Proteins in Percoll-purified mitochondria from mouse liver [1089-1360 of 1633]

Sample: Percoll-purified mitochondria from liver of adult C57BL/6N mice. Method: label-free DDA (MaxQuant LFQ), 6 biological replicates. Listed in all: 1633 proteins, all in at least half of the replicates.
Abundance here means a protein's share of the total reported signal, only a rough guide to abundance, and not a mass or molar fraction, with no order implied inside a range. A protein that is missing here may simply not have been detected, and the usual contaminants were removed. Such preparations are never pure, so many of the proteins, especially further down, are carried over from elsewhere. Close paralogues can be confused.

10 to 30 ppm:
Gene,Protein name,Usual location
Abcb6,ATP-binding cassette sub-family B member 6,cell membrane and mitochondrion
Abhd12,Lysophosphatidylserine lipase ABHD12,endoplasmic reticulum and mitochondrion
Abhd16a,Phosphatidylserine lipase ABHD16A,membrane
Abhd6,Monoacylglycerol lipase ABHD6,late endosome membrane and lysosome
Acat2,"Acetyl-CoA acetyltransferase, cytosolic",cytoplasm and cytosol
Acly,ATP-citrate synthase,cytoplasm and cytosol
Acnat2,Acyl-coenzyme A amino acid N-acyltransferase 2,peroxisome
Acp2,Lysosomal acid phosphatase,lysosome
Acsl4,Long-chain-fatty-acid--CoA ligase 4,mitochondrion and peroxisome
Aga,N(4)-(beta-N-acetylglucosaminyl)-L-asparaginase,lysosome
Agl,Glycogen debranching enzyme,
Agpat2,1-acyl-sn-glycerol-3-phosphate acyltransferase beta,endoplasmic reticulum
Agpat3,1-acyl-sn-glycerol-3-phosphate acyltransferase gamma,endoplasmic reticulum and nucleus
Akr1c21,Aldo-keto reductase family 1 member C21,cytoplasm
Akr1c6,Estradiol 17 beta-dehydrogenase 5,
Ap2a2,AP-2 complex subunit alpha-2,cell membrane and membrane
Apoa4,Apolipoprotein A-IV,secreted
Armc10,Armadillo repeat-containing protein 10,endoplasmic reticulum and mitochondrion
Arpc4,Actin-related protein 2/3 complex subunit 4,cytoplasm and cytoskeleton
Astn2,Astrotactin-2,membrane and perikaryon
Atl2,Atlastin-2,endoplasmic reticulum
Atox1,Copper transport protein ATOX1,
Atp13a1,Endoplasmic reticulum transmembrane helix translocase,endoplasmic reticulum
Bak1,Bcl-2 homologous antagonist/killer,mitochondrion
Bco2,"Carotenoid-cleaving dioxygenase, mitochondrial",mitochondrion
Cars2,"Probable cysteine--tRNA ligase, mitochondrial",
Ccdc127,Coiled-coil domain-containing protein 127,
Cct8,T-complex protein 1 subunit theta,cytoplasm and cytoskeleton
Cdc42,Cell division control protein 42 homolog,cell membrane and midbody
Cdk5rap3,CDK5 regulatory subunit-associated protein 3,endoplasmic reticulum and cytoplasm
Ces2g,Carboxylic ester hydrolase,
Cfh,Complement factor H,secreted
Cisd2,CDGSH iron-sulfur domain-containing protein 2,endoplasmic reticulum and mitochondrion
Clec4f,C-type lectin domain family 4 member F,membrane
Clptm1,Putative lipid scramblase CLPTM1,membrane
Clu,Clusterin,secreted and nucleus
Cmc1,COX assembly mitochondrial protein homolog,mitochondrion
Cmc2,COX assembly mitochondrial protein 2 homolog,mitochondrion
Cmpk1,UMP-CMP kinase,nucleus and cytoplasm
Coq4,"Ubiquinone biosynthesis protein COQ4 homolog, mitochondrial",mitochondrion
Cox17,Cytochrome c oxidase copper chaperone,mitochondrion and cytoplasm
Cp,Ceruloplasmin,secreted
Cth,Cystathionine gamma-lyase,cytoplasm
Ctnna1,Catenin alpha-1,cytoplasm and cytoskeleton
Ctss,Cathepsin S,lysosome and secreted
Cyp39a1,24-hydroxycholesterol 7-alpha-hydroxylase,endoplasmic reticulum and microsome membrane
Cyp3a11,Cytochrome P450 3A11,endoplasmic reticulum and microsome membrane
Cyp4a14,Cytochrome P450 4A14,endoplasmic reticulum and microsome membrane
Dgat1,Diacylglycerol O-acyltransferase 1,endoplasmic reticulum
Dmac2l,"ATP synthase subunit s, mitochondrial",mitochondrion
Dnaja1,DnaJ homolog subfamily A member 1,membrane and cytoplasm
Dnaja2,DnaJ homolog subfamily A member 2,membrane
Dnajb12,DnaJ homolog subfamily B member 12,endoplasmic reticulum and nucleus
Dnajc25,DnaJ homolog subfamily C member 25,membrane
Dnase2,Deoxyribonuclease-2-alpha,lysosome
Dnpep,Aspartyl aminopeptidase,cytoplasm
Dpp4,Dipeptidyl peptidase 4,secreted and cell membrane
Dut,Deoxyuridine 5'-triphosphate nucleotidohydrolase,nucleus
Eif4a1,Eukaryotic initiation factor 4A-I,cytoplasm and perinuclear region
Elac2,Zinc phosphodiesterase ELAC protein 2,mitochondrion and nucleus
Emc3,ER membrane protein complex subunit 3,endoplasmic reticulum
Emc4,ER membrane protein complex subunit 4,endoplasmic reticulum
Emc7,Endoplasmic reticulum membrane protein complex subunit 7,endoplasmic reticulum
Ergic1,Endoplasmic reticulum-Golgi intermediate compartment protein 1,endoplasmic reticulum and Golgi
Erlin2,Erlin-2,endoplasmic reticulum
Esd,S-formylglutathione hydrolase,cytoplasm and cytoplasmic vesicle
Fastkd2,"FAST kinase domain-containing protein 2, mitochondrial",mitochondrion
Fdft1,Squalene synthase,endoplasmic reticulum
Fdx2,"Ferredoxin-2, mitochondrial",mitochondrion
Fkbp11,Peptidyl-prolyl cis-trans isomerase FKBP11,membrane
Fkbp3,Peptidyl-prolyl cis-trans isomerase FKBP3,nucleus
Fndc3a,Fibronectin type-III domain-containing protein 3A,Golgi
Foxred1,FAD-dependent oxidoreductase domain-containing protein 1,mitochondrion
G6pc1,Glucose-6-phosphatase catalytic subunit 1,endoplasmic reticulum
Galns,N-acetylgalactosamine-6-sulfatase,lysosome
Gars1,Glycine--tRNA ligase,cytoplasm and mitochondrion
Ggcx,Vitamin K-dependent gamma-carboxylase,endoplasmic reticulum
Gns,N-acetylglucosamine-6-sulfatase,lysosome
Golgb1,Golgin B1,
Golim4,Golgi integral membrane protein 4,Golgi and endosome membrane
Gpd1l,Glycerol-3-phosphate dehydrogenase 1-like protein,cytoplasm
Guf1,"Translation factor Guf1, mitochondrial",mitochondrion
H2ac20/Hist2h2aa1,Histone H2A type 2-C,nucleus and chromosome
H2bc4/H2bc9/H2bc18/…,Histone H2B type 1-C/E/G,nucleus and chromosome
H4c1,Histone H4,nucleus and chromosome
Hgd,"Homogentisate 1,2-dioxygenase",
Higd1a,"HIG1 domain family member 1A, mitochondrial",mitochondrion
Hsd17b11,Estradiol 17-beta-dehydrogenase 11,endoplasmic reticulum and lipid droplet
Hsd17b7,3-keto-steroid reductase/17-beta-hydroxysteroid dehydrogenase 7,endoplasmic reticulum
Hsdl1,Inactive hydroxysteroid dehydrogenase-like protein 1,mitochondrion
Hsp90aa1,Heat shock protein HSP 90-alpha,nucleus and cytoplasm
Ifitm3,Interferon-induced transmembrane protein 3,cell membrane and late endosome membrane
Ighm,Immunoglobulin heavy constant mu,secreted and cell membrane
Igtp,Immunity-related GTPase family M protein 3,endoplasmic reticulum and cytoplasmic vesicle membrane
Isca1,"Iron-sulfur cluster assembly 1 homolog, mitochondrial",mitochondrion
Isoc1,Isochorismatase domain-containing protein 1,
Itsn1,Intersectin-1,endomembrane system and synapse
Itsn2,Intersectin-2,cytoplasm
Jagn1,Protein jagunal homolog 1,endoplasmic reticulum
Kars1,Lysine--tRNA ligase,cytoplasm and cytosol
Ktn1,Kinectin,
Lamtor1,Ragulator complex protein LAMTOR1,lysosome and late endosome membrane
Lipt1,"Lipoyl amidotransferase LIPT1, mitochondrial",mitochondrion
Lpcat3,Lysophospholipid acyltransferase 5,endoplasmic reticulum
Lrp1,Prolow-density lipoprotein receptor-related protein 1,cell membrane and membrane
Lyrm2,LYR motif-containing protein 2,mitochondrion
Lyrm7,Complex III assembly factor LYRM7,mitochondrion
Marchf5,E3 ubiquitin-protein ligase MARCHF5,mitochondrion and endoplasmic reticulum
Mbl1,Mannose-binding protein A,secreted
Mcur1,Mitochondrial calcium uniporter regulator 1,mitochondrion
Mff,Mitochondrial fission factor,mitochondrion and peroxisome
Micu1,"Calcium uptake protein 1, mitochondrial",mitochondrion
Mif,Macrophage migration inhibitory factor,secreted and cytoplasm
Miga2,Mitoguardin 2,mitochondrion
Mrpl18,Large ribosomal subunit protein uL18m,mitochondrion
Mrpl20,Large ribosomal subunit protein bL20m,mitochondrion
Mrpl23,Large ribosomal subunit protein uL23m,mitochondrion
Mrpl33,Large ribosomal subunit protein bL33m,mitochondrion
Mrpl34,Large ribosomal subunit protein bL34m,mitochondrion
Mrpl43,Large ribosomal subunit protein mL43,mitochondrion
Mrpl54,Large ribosomal subunit protein mL54,mitochondrion
Mrps11,Small ribosomal subunit protein uS11m,mitochondrion
Mrps12,Small ribosomal subunit protein uS12m,mitochondrion
Mrps14,Small ribosomal subunit protein uS14m,mitochondrion
Mrps18a,Large ribosomal subunit protein mL66,mitochondrion
Mrps18c,Small ribosomal subunit protein bS18m,mitochondrion
Mrps33,Small ribosomal subunit protein mS33,mitochondrion
Msmo1,Methylsterol monooxygenase 1,endoplasmic reticulum
mt-Nd3,NADH-ubiquinone oxidoreductase chain 3,mitochondrion
Mtatp6,ATP synthase F(0) complex subunit a,mitochondrion
Mtfr1l,Mitochondrial fission regulator 1-like,mitochondrion
Mthfsl,5-formyltetrahydrofolate cyclo-ligase,
Mtif3,"Translation initiation factor IF-3, mitochondrial",mitochondrion
Mtpap,"Poly(A) RNA polymerase, mitochondrial",cytoplasm and mitochondrion
Mtres1,Mitochondrial transcription rescue factor 1,mitochondrion
Mul1,Mitochondrial ubiquitin ligase activator of NFKB 1,mitochondrion and peroxisome
Mydgf,Myeloid-derived growth factor,secreted and endoplasmic reticulum
Napsa,Napsin-A,secreted
Nceh1,Neutral cholesterol ester hydrolase 1,cell membrane and microsome
Ndufaf3,NADH dehydrogenase [ubiquinone] 1 alpha subcomplex assembly factor 3,nucleus and mitochondrion
Ndufaf5,"Arginine-hydroxylase NDUFAF5, mitochondrial",mitochondrion
Nif3l1,NIF3-like protein 1,cytoplasm and nucleus
Npc1,NPC intracellular cholesterol transporter 1,late endosome membrane and lysosome
Nt5c3a,Cytosolic 5'-nucleotidase 3A,cytoplasm
Nudt8,Mitochondrial coenzyme A diphosphatase NUDT8,mitochondrion
Oma1,"Metalloendopeptidase OMA1, mitochondrial",mitochondrion
Ostc,Oligosaccharyltransferase complex subunit OSTC,endoplasmic reticulum and membrane
P2rx4,P2X purinoceptor 4,cell membrane and lysosome
Pah,Phenylalanine-4-hydroxylase,
Paics,Bifunctional phosphoribosylaminoimidazole carboxylase/phosphoribosylaminoimidazole succinocarboxamide synthetase,
Paqr9,Membrane progesterone receptor epsilon,cell membrane
Parl,"Presenilin-associated rhomboid-like protein, mitochondrial",mitochondrion and nucleus
Pars2,"Probable proline--tRNA ligase, mitochondrial",mitochondrion
Pex10,Peroxisome biogenesis factor 10,peroxisome
Pex11a,Peroxisomal membrane protein 11A,peroxisome
Pex12,Peroxisome assembly protein 12,peroxisome
Pex13,Peroxisomal membrane protein PEX13,peroxisome
Pex5,Peroxisomal targeting signal 1 receptor,cytoplasm and cytosol
Pgam5,"Serine/threonine-protein phosphatase PGAM5, mitochondrial",mitochondrion
Pgrmc2,Membrane-associated progesterone receptor component 2,membrane and nucleus
Pla2g15,Lysosomal phospholipase A and acyltransferase,secreted and lysosome
Pld3,5'-3' exonuclease PLD3,endoplasmic reticulum and lysosome
Pld4,5'-3' exonuclease PLD4,endoplasmic reticulum and Golgi
Prdx2,Peroxiredoxin-2,cytoplasm
Prorp,Mitochondrial ribonuclease P catalytic subunit,mitochondrion
Ptcd2,"Pentatricopeptide repeat-containing protein 2, mitochondrial",mitochondrion
Q91WE4,UPF0729 protein C18orf32 homolog,endoplasmic reticulum and lipid droplet
Rab21,Ras-related protein Rab-21,endoplasmic reticulum and Golgi
Rab24,Ras-related protein Rab-24,cytoplasm and cytosol
Rab32,Ras-related protein Rab-32,mitochondrion and cytoplasmic vesicle
Rab35,Ras-related protein Rab-35,cell membrane and membrane
Rab5b,Ras-related protein Rab-5B,cell membrane and early endosome membrane
Rac1,Ras-related C3 botulinum toxin substrate 1,cell membrane and melanosome
Rbp4,Retinol-binding protein 4,secreted
Rdh14,Retinol dehydrogenase 14,
Rdh16,Retinol dehydrogenase 16,endoplasmic reticulum and microsome membrane
Rpl36,Large ribosomal subunit protein eL36,cytoplasm and cytosol
Rpl37a,Large ribosomal subunit protein eL43,cytoplasm
Rpl5,Large ribosomal subunit protein uL18,cytoplasm and nucleus
Rps18,Small ribosomal subunit protein uS13,cytoplasm
Rps27l,Small ribosomal subunit protein eS27-like,
Sc5d,Lathosterol oxidase,endoplasmic reticulum
Sdf2,Stromal cell-derived factor 2,secreted
Sec14l2,SEC14-like protein 2,cytoplasm and nucleus
Sec62,Translocation protein SEC62,endoplasmic reticulum
Sel1l,Protein sel-1 homolog 1,endoplasmic reticulum
Serping1,Plasma protease C1 inhibitor,secreted
Siae,Sialate O-acetylesterase,lysosome and cytoplasm
Slc25a16,Solute carrier family 25 member 16,mitochondrion
Slc25a32,Solute carrier family 25 member 32,mitochondrion
Slc25a44,Solute carrier family 25 member 44,mitochondrion
Slc25a46,Mitochondrial outer membrane protein SLC25A46,mitochondrion
Slc30a9,"Proton-coupled zinc antiporter SLC30A9, mitochondrial",mitochondrion and nucleus
Slc38a3,Sodium-coupled neutral amino acid transporter 3,cell membrane and basolateral cell membrane
Slc67a1,Solute carrier family 22 member 18,apical cell membrane
Slco1a1,Solute carrier organic anion transporter family member 1A1,basolateral cell membrane
Smim12,Small integral membrane protein 12,membrane
Smpdl3a,Cyclic GMP-AMP phosphodiesterase SMPDL3A,secreted
Stbd1,Starch-binding domain-containing protein 1,preautophagosomal structure membrane and endoplasmic reticulum
Stim1,Stromal interaction molecule 1,cell membrane and endoplasmic reticulum
Sts,Steryl-sulfatase,microsome membrane and endoplasmic reticulum
Surf4,Surfeit locus protein 4,endoplasmic reticulum and Golgi
Tamm41,"Phosphatidate cytidylyltransferase, mitochondrial",mitochondrion
Tap2,Antigen peptide transporter 2,endoplasmic reticulum
Tapbp,Tapasin,endoplasmic reticulum
Thnsl1,Threonine synthase-like 1,
Timm10b,Mitochondrial import inner membrane translocase subunit Tim10 B,mitochondrion
Tkfc,Triokinase/FMN cyclase,
Tkt,Transketolase,
Tmbim6,Bax inhibitor 1,endoplasmic reticulum
Tmed9,Transmembrane emp24 domain-containing protein 9,endoplasmic reticulum and Golgi
Tmem109,Voltage-gated monoatomic cation channel TMEM109,nucleus and endoplasmic reticulum
Tmem177,Transmembrane protein 177,mitochondrion
Tmx1,Thioredoxin-related transmembrane protein 1,endoplasmic reticulum and mitochondrion
Tmx2,Thioredoxin-related transmembrane protein 2,endoplasmic reticulum and mitochondrion
Tor1aip2,Torsin-1A-interacting protein 2,endoplasmic reticulum and nucleus
Tram1,Translocating chain-associated membrane protein 1,endoplasmic reticulum
Trmu,Mitochondrial tRNA-specific 2-thiouridylase 1,mitochondrion
Txndc12,Thioredoxin domain-containing protein 12,endoplasmic reticulum
Ubxn4,UBX domain-containing protein 4,endoplasmic reticulum and nucleus
Ufc1,Ubiquitin-fold modifier-conjugating enzyme 1,
Ugp2,UTP--glucose-1-phosphate uridylyltransferase,cytoplasm
Ugt3a1,UDP-glucuronosyltransferase 3A1,membrane
Uqcc1,Ubiquinol-cytochrome c reductase complex assembly factor 1,mitochondrion and cytoplasmic vesicle
Uqcc2,Ubiquinol-cytochrome c reductase complex assembly factor 2,mitochondrion
Vamp8,Vesicle-associated membrane protein 8,lysosome and late endosome membrane
Vti1b,Vesicle transport through interaction with t-SNAREs homolog 1B,early endosome membrane and late endosome membrane
Vtn,Vitronectin,secreted and extracellular space
Wars2,"Tryptophan--tRNA ligase, mitochondrial",mitochondrion

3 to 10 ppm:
Symbol,Name,Usual location
Adck1,AarF domain-containing protein kinase 1,mitochondrion
Adk,Adenosine kinase,nucleus and cytoplasm
Ado,2-aminoethanethiol dioxygenase,
Agpat5,1-acyl-sn-glycerol-3-phosphate acyltransferase epsilon,endoplasmic reticulum and nucleus
Alas2,"5-aminolevulinate synthase, erythroid-specific, mitochondrial",mitochondrion
Arf6,ADP-ribosylation factor 6,cytoplasm and cytosol
Atpaf1,ATP synthase mitochondrial F1 complex assembly factor 1,mitochondrion
Azgp1,Zinc-alpha-2-glycoprotein,secreted
Bckdk,Branched-chain alpha-ketoacid dehydrogenase kinase,mitochondrion
Cd1d1/Cd1d2,Antigen-presenting glycoprotein CD1d1,cell membrane and endosome membrane
Clcc1,Chloride channel CLIC-like protein 1,endoplasmic reticulum
Cnpy3,Protein canopy homolog 3,endoplasmic reticulum
Cox19,Cytochrome c oxidase assembly protein COX19,cytoplasm and cytosol
Cyb5r1,NADH-cytochrome b5 reductase 1,membrane
Cyp4f15,Cyp4f15 protein,
Flot1,Flotillin-1,cell membrane and endosome
Hdhd2,Haloacid dehalogenase-like hydrolase domain-containing protein 2,
Hscb,Iron-sulfur cluster co-chaperone protein HscB,cytoplasm and mitochondrion
Ldah,Lipid droplet-associated hydrolase,lipid droplet and endoplasmic reticulum
Man1a1,"Mannosyl-oligosaccharide 1,2-alpha-mannosidase IA",Golgi
Mesd,LRP chaperone MESD,endoplasmic reticulum
Mrpl42,Large ribosomal subunit protein mL42,mitochondrion
Nudt2,Bis(5'-nucleosyl)-tetraphosphatase [asymmetrical],
Odr4,Protein odr-4 homolog,membrane
Pdf,"Peptide deformylase, mitochondrial",mitochondrion
Pet100,"Protein PET100 homolog, mitochondrial",membrane and mitochondrion
Ppt2,Lysosomal thioesterase PPT2,lysosome
Pusl1,tRNA pseudouridine synthase-like 1,
Pyroxd2,Pyridine nucleotide-disulfide oxidoreductase domain-containing protein 2,mitochondrion
Q9CRC3,UPF0235 protein C15orf40 homolog,
Qrsl1,"Glutamyl-tRNA(Gln) amidotransferase subunit A, mitochondrial",mitochondrion
Rab43,Ras-related protein Rab-43,cytoplasmic vesicle and phagosome
Rab9a,Ras-related protein Rab-9A,cell membrane and endoplasmic reticulum
Rer1,Protein RER1,Golgi
Rhoa,Transforming protein RhoA,cell membrane and cytoplasm
Rpl38,Large ribosomal subunit protein eL38,cytoplasm
Scarb1,Scavenger receptor class B member 1,cell membrane and membrane
Slc2a2,"Solute carrier family 2, facilitated glucose transporter member 2",cell membrane
Sult1a1,Sulfotransferase 1A1,cytoplasm
Tm9sf2,Transmembrane 9 superfamily member 2,endosome membrane and Golgi
Ufsp2,Ufm1-specific protease 2,endoplasmic reticulum and cytoplasm
Uroc1,Urocanate hydratase,
Vkorc1,Vitamin K epoxide reductase complex subunit 1,endoplasmic reticulum